Title: Salmo salar LOC106601040 Cytolysin Src-1-like isoform X2

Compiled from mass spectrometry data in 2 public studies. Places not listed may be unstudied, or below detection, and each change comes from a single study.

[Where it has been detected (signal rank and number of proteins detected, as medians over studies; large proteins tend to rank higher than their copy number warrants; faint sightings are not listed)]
  skin mucus — rank 240 of 860 (1 study)
  pituitary gland — rank 1600 of 9400 (1 study)
  telencephalon — rank 3400 of 9700 (1 study)